Dync1i2, Cytoplasmic dynein 1 intermediate chain 2, Mus musculus (entries 1 to 228 of 457)

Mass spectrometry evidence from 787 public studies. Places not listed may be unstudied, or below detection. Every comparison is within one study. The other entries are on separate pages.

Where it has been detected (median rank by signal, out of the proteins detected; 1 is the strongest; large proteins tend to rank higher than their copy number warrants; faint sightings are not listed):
  abscess interface (Mus musculus with Staphylococcus aureus)	rank 150 of 2200 (1 study)
  kidney abscess (Mus musculus with Staphylococcus aureus)	rank 170 of 2100 (1 study)
  cortical neurons (Mus musculus with West Nile virus)	rank 280 of 4800 (1 study)
  Pfa1 cells	rank 330 of 4100 (1 study)
  dorsal root ganglion	rank 490 of 7900 (3 studies, 420 to 550)
  embryo head	rank 480 of 7400 (1 study)
  liver sinusoidal endothelial cells	rank 520 of 6500 (1 study)
  nucleus pulposus	rank 430 of 4300 (1 study)
  cortical astrocytes	rank 430 of 3900 (2 studies, 370 to 490)
  peripheral nerve	rank 380 of 2900 (1 study)
  tenocytes	rank 560 of 6200 (1 study)
  inhibitory forebrain neurons	rank 450 of 3800 (1 study)
  cultured hippocampal neurons	rank 520 of 4400 (1 study)
  E0771 cells	rank 610 of 6000 (1 study)
  midbrain	rank 580 of 5100 (1 study)
  reprogrammed hepatocytes	rank 500 of 3800 (1 study)
  iKras PDAC cells	rank 590 of 5100 (1 study)
  primary neurons	rank 790 of 9200 (1 study)
  glomeruli	rank 830 of 9700 (1 study)
  cancer-associated fibroblasts	rank 650 of 5500 (1 study)
  liver endothelial cells	rank 580 of 4100 (1 study)
  embryonic cerebral cortex	rank 720 of 6200 (2 studies, 420 to 1000)
  spinal cord neural stem cells	rank 670 of 5400 (1 study)
  cortical neurons	rank 640 of 4900 (9 studies, middle half 530 to 1100)
  pancreatic cancer cells	rank 780 of 7100 (1 study)
  pericytes	rank 660 of 5000 (1 study)
  cardiac endothelial cells	rank 430 of 2100 (1 study)
  cortical cultures	rank 490 of 2700 (2 studies, 190 to 780)
  paw skin	rank 800 of 6900 (2 studies, 670 to 920)
  cortico-hippocampal neurons	rank 590 of 3800 (1 study)
  MH22a cells	rank 770 of 6300 (1 study)
  BV-2 cells	rank 760 of 6000 (5 studies, 630 to 1300)
  spinal cord macrophages	rank 900 of 8400 (1 study)
  sciatic nerve	rank 740 of 5500 (6 studies, 300 to 1200)
  calvarial osteoblasts	rank 700 of 4800 (1 study)
  neural retina	rank 810 of 6200 (2 studies, 710 to 920)
  neural progenitor cells	rank 500 of 2400 (3 studies, 480 to 940)
  cultured microglia	rank 870 of 7000 (1 study)
  round spermatids	rank 820 of 6100 (2 studies, 570 to 1100)
  glomerular endothelial cells	rank 690 of 4000 (1 study)
  germinal vesicle oocytes	rank 670 of 3800 (2 studies, 350 to 990)
  bEnd.3 cells	rank 810 of 5300 (2 studies, 790 to 820)
  MutuDC cells	rank 890 of 6400 (1 study)
  3T3-L1 adipocytes	rank 610 of 3000 (1 study)
  podocytes	rank 840 of 5500 (2 studies, 740 to 940)
  neural stem cells	rank 720 of 4000 (3 studies, 460 to 760)
  posterior presomitic mesoderm	rank 980 of 7400 (1 study)
  lung	rank 810 of 5000 (21 studies, middle half 740 to 1300)
  epididymal white adipose tissue	rank 790 of 4800 (5 studies, 700 to 2000)
  large intestine	rank 980 of 7300 (1 study)
  cortical cultures (Mus musculus with Human alphaherpesvirus 1)	rank 740 of 4100 (1 study)
  retina	rank 640 of 3100 (15 studies, middle half 530 to 1200)
  aortic root	rank 580 of 2400 (1 study)
  alveolar macrophages	rank 750 of 4000 (1 study)
  cortical GFP-negative cells	rank 750 of 3900 (2 studies, 570 to 940)
  gonadal adipose tissue	rank 960 of 6400 (1 study)
  distal colon	rank 930 of 6000 (1 study)
  lung fibroblasts	rank 1000 of 7100 (1 study)
  skeletal muscle endothelial cells	rank 340 of 810 (1 study)
  cardiac outflow tract	rank 960 of 6200 (1 study)
  anterior presomitic mesoderm	rank 1100 of 7500 (1 study)
  GT1-7 cells	rank 760 of 3700 (1 study)
  oocytes and preimplantation embryos	rank 640 of 2600 (1 study)
  heart endothelial cells	rank 360 of 820 (1 study)
  natural killer cells	rank 870 of 4600 (1 study)
  neocortex	rank 930 of 5100 (1 study)
  NIH-3T3 cells	rank 900 of 4900 (7 studies, 540 to 1200)
  kidney cortex	rank 540 of 1700 (2 studies, 200 to 880)
  diaphragm	rank 1000 of 6100 (1 study)
  C2C12 cells	rank 1000 of 6100 (2 studies, 860 to 1200)
  brain endothelial cells	rank 850 of 4300 (5 studies, 600 to 1100)
  embryonic fibroblasts	rank 920 of 5000 (25 studies, middle half 760 to 1100)
  neuroblastoma tumor	rank 1200 of 8200 (2 studies)
  superior mesenteric artery	rank 650 of 2400 (1 study)
  LM3 cells	rank 1000 of 5800 (1 study)
  NSC-34 cells	rank 1100 of 6300 (1 study)
  gonadal white adipocytes	rank 1200 of 7600 (1 study)
  stomach	rank 1200 of 7700 (3 studies, 1000 to 2200)
  testis	rank 1000 of 5500 (8 studies, middle half 790 to 1500)
  B16 cells	rank 1000 of 5600 (1 study)
  peritoneal macrophages	rank 1100 of 6800 (1 study)
  mesangial cells	rank 820 of 3500 (1 study)
  small cell lung cancer cells	rank 1000 of 5700 (1 study)
  blood progenitor cells	rank 1300 of 8300 (1 study)
  1-cell embryo	rank 690 of 2500 (1 study)
  somites	rank 1200 of 7500 (1 study)
  AML cells	rank 1000 of 5600 (1 study)
  activated splenocytes	rank 990 of 5000 (1 study)
  MEF cells	rank 1000 of 5100 (1 study)
  2-cell embryo	rank 660 of 2200 (1 study)
  pancreatic epithelial cells	rank 1000 of 5400 (1 study)
  lung adenocarcinoma cells	rank 1000 of 5500 (1 study)
  forebrain	rank 960 of 4700 (2 studies, 800 to 1100)
  ovary	rank 1200 of 6900 (2 studies, 840 to 1500)
  retinal progenitor cells	rank 970 of 4700 (1 study)
  brainstem	rank 990 of 5000 (2 studies, 730 to 1300)
  mast cells	rank 1100 of 6600 (1 study)
  RAW264.7 cells (Mus musculus with Streptococcus suis)	rank 750 of 2800 (1 study)
  proximal colon	rank 1100 of 5900 (1 study)
  RAW264.7 cells	rank 1000 of 5100 (4 studies, 930 to 1400)
  splenic red pulp macrophages	rank 1100 of 6400 (1 study)
  mammary tumor cells	rank 750 of 2700 (1 study)
  muscle stem cells	rank 1100 of 5900 (2 studies, 930 to 1300)
  liver-recruited macrophages	rank 980 of 4600 (1 study)
  immortalized bone marrow-derived macrophages	rank 960 of 4400 (5 studies, 730 to 1100)
  cecum	rank 950 of 4200 (1 study)
  glomerulus	rank 950 of 4200 (5 studies, 460 to 1200)
  pancreatic cancer organoids	rank 1100 of 5100 (1 study)
  visceral adipose tissue	rank 1200 of 6300 (2 studies, 1000 to 1400)
  peritoneal mast cells	rank 1000 of 4700 (1 study)
  forebrain excitatory neurons	rank 1000 of 4700 (1 study)
  lung tumor	rank 1100 of 5000 (2 studies, 840 to 1300)
  spinal cord	rank 890 of 3400 (4 studies, 500 to 1200)
  head	rank 1200 of 5800 (1 study)
  pancreas	rank 1100 of 4800 (4 studies, 620 to 1700)
  cecal submucosal edema	rank 700 of 2100 (1 study)
  oocytes	rank 700 of 2000 (7 studies, 300 to 1100)
  mIMCD-3 cells	rank 1100 of 5100 (2 studies, 780 to 1400)
  naive CD8+ T cells	rank 1100 of 4700 (2 studies, 1000 to 1100)
  MPC3 cells	rank 790 of 2500 (1 study)
  fibroblasts	rank 1300 of 6400 (2 studies, 1200 to 1300)
  heart left ventricle	rank 850 of 2900 (7 studies, 620 to 1400)
  kidney glomerulus	rank 1500 of 8800 (1 study)
  cornea	rank 540 of 1100 (1 study)
  bone marrow-derived macrophages	rank 1100 of 5100 (11 studies, middle half 830 to 1300)
  NCU10K cells	rank 960 of 3600 (1 study)
  corpus callosum	rank 1200 of 5100 (2 studies, 580 to 1700)
  kidney	rank 1200 of 5100 (23 studies, middle half 910 to 1400)
  ileum	rank 1000 of 3800 (2 studies, 980 to 1000)
  jejunum	rank 980 of 3600 (3 studies, 770 to 1300)
  femur	rank 1300 of 6200 (1 study)
  thalamus	rank 1500 of 8800 (1 study)
  heart infarct border zone	rank 880 of 2900 (1 study)
  subcutaneous adipose tissue	rank 1300 of 6200 (2 studies, 1100 to 1500)
  lung tumor-derived cells	rank 700 of 1800 (1 study)
  induced regulatory T cells	rank 1000 of 3800 (1 study)
  late 2-cell embryo	rank 1200 of 5200 (2 studies, 1100 to 1300)
  striatum	rank 1200 of 4900 (10 studies, middle half 920 to 1200)
  lineage-negative bone marrow cells	rank 1000 of 4000 (1 study)
  Hoxb8-derived macrophages	rank 1200 of 5100 (2 studies, 940 to 1400)
  right ventricle	rank 1100 of 4800 (4 studies, 1000 to 1600)
  CLU177 cells	rank 1100 of 4100 (1 study)
  naive CD4+ T cells	rank 1000 of 3800 (3 studies, 770 to 1700)
  lung neutrophils	rank 1100 of 4000 (2 studies, 980 to 1100)
  AML12 cells	rank 1100 of 4100 (3 studies, 930 to 1200)
  hippocampal neurons	rank 1400 of 7300 (2 studies, 760 to 2100)
  small intestine	rank 1300 of 6000 (2 studies, 640 to 2000)
  lens	rank 930 of 3100 (2 studies, 860 to 1000)
  blood basophils	rank 1000 of 3700 (1 study)
  skin fibroblasts	rank 1200 of 5400 (1 study)
  blood myeloid cells	rank 1300 of 6000 (1 study)
  cerebral cortex	rank 1200 of 5000 (13 studies, middle half 1000 to 1600)
  N9 microglia	rank 1400 of 6300 (1 study)
  C2C12 myoblasts	rank 710 of 1700 (1 study)
  MII oocytes	rank 1200 of 5200 (3 studies, 680 to 1800)
  IMG microglial cells	rank 1500 of 7700 (2 studies, 1500 to 1600)
  LLC cells	rank 1300 of 5500 (1 study)
  tail tendon	rank 830 of 2300 (1 study)
  heart	rank 1000 of 3600 (33 studies, middle half 830 to 1400)
  immortalized macrophages	rank 1000 of 3400 (2 studies, 320 to 1700)
  back skin	rank 1000 of 3600 (1 study)
  osteoclasts	rank 1000 of 3400 (1 study)
  kidney tubules	rank 1400 of 6100 (2 studies, 730 to 2000)
  intestinal organoids	rank 1200 of 4600 (3 studies, 1100 to 2200)
  spleen	rank 1400 of 6300 (12 studies, middle half 1000 to 1600)
  left ventricle	rank 1200 of 4700 (6 studies, 970 to 1800)
  brain	rank 1200 of 4700 (42 studies, middle half 910 to 1700)
  macrophages	rank 1300 of 5500 (2 studies, 680 to 2000)
  colon tuft cells	rank 510 of 830 (1 study)
  CGR8 cells	rank 1400 of 6000 (1 study)
  pancreatic islets	rank 1300 of 5700 (6 studies, 780 to 1700)
  spleen T cells	rank 1100 of 3300 (1 study)
  colon enterocytes	rank 710 of 1500 (1 study)
  frontal cortex	rank 1300 of 5400 (2 studies, 1200 to 1500)
  peritoneal exudate cells	rank 1300 of 4700 (1 study)
  J774A.1 cells	rank 1400 of 5900 (1 study)
  aorta	rank 1100 of 3600 (5 studies, 610 to 1600)
  BMA3.1A7 cells	rank 1400 of 5500 (1 study)
  soleus muscle	rank 1200 of 4500 (6 studies, 940 to 1500)
  bone marrow	rank 1200 of 4400 (4 studies, 980 to 1600)
  late 1-cell embryo	rank 1300 of 5200 (2 studies, 1200 to 1500)
  B16-F10 cells	rank 1600 of 7400 (1 study)
  bone marrow monocytes	rank 1200 of 4100 (1 study)
  preCFU-E bone marrow progenitors	rank 1200 of 4400 (1 study)
  dorsal root ganglion macrophages	rank 810 of 1900 (1 study)
  colon secretory progenitor cells	rank 630 of 1100 (1 study)
  MIN6 cells	rank 1400 of 5600 (2 studies, 810 to 2000)
  microglia	rank 1400 of 5600 (10 studies, middle half 1100 to 2100)
  bone marrow-derived dendritic cells	rank 1000 of 2900 (2 studies, 790 to 1200)
  aortic arch	rank 830 of 1900 (2 studies, 510 to 1200)
  Paneth cells (Mus musculus with Salmonella enterica)	rank 1300 of 4600 (1 study)
  cerebral microvessels	rank 910 of 2300 (1 study)
  alveolar type 2 cells	rank 1200 of 3700 (1 study)
  bone marrow-derived macrophages (Mus musculus with Mycobacterium avium)	rank 880 of 2100 (1 study)
  colon	rank 1100 of 3400 (11 studies, middle half 890 to 1200)
  colonic mucus	rank 740 of 1500 (1 study)
  ML-1 cells	rank 1600 of 7000 (1 study)
  skeletal muscle fibers	rank 780 of 1700 (2 studies, 650 to 900)
  Ba/F3 cells	rank 1300 of 4900 (3 studies, 1100 to 1600)
  thymus	rank 1700 of 7800 (3 studies, 1300 to 1700)
  brown adipose tissue	rank 1300 of 4500 (10 studies, middle half 1000 to 2000)
  motor cortex	rank 880 of 2100 (1 study)
  skeletal muscle	rank 1200 of 3600 (13 studies, middle half 1000 to 1600)
  CT26 cells	rank 900 of 2100 (1 study)
  spinal cord stem cell cultures	rank 1400 of 4900 (1 study)
  lymph node fibroblastic reticular cells	rank 1000 of 2800 (1 study)
  colon absorptive progenitor cells	rank 800 of 1600 (1 study)
  forearm bone	rank 1600 of 6400 (1 study)
  preMegE bone marrow progenitors	rank 1300 of 4200 (1 study)
  thoracic aorta	rank 1800 of 7900 (1 study)
  4-cell embryo	rank 900 of 2000 (3 studies, 670 to 1100)
  colon crypt stem cells	rank 800 of 1600 (1 study)
  intestinal crypt (Paneth cell-enriched)	rank 630 of 1000 (1 study)
  circle of Willis	rank 1300 of 4000 (1 study)
  spermatocytes	rank 1700 of 7000 (1 study)
  mini-oocytes	rank 1600 of 6000 (1 study)
  intestinal epithelial cells	rank 1700 of 7300 (1 study)
  muscle	rank 1200 of 3500 (2 studies, 900 to 1500)
  8-cell embryo	rank 890 of 1900 (4 studies, 790 to 1500)
  full-grown oocytes	rank 1200 of 3200 (2 studies, 660 to 1700)
  subcutaneous white adipose tissue	rank 1600 of 6100 (3 studies, 1000 to 2300)
  B cells	rank 1600 of 6000 (3 studies, 1500 to 2600)
  Neuro-2a cells	rank 1500 of 5200 (4 studies, 1100 to 1700)
  gastrocnemius muscle	rank 1300 of 3800 (4 studies, 1000 to 1700)
  pelvis	rank 1600 of 6100 (1 study)
  embryo	rank 1500 of 5400 (2 studies, 1400 to 1600)
  forepaw	rank 1200 of 3500 (1 study)
  hematopoietic progenitor cells	rank 1700 of 6600 (1 study)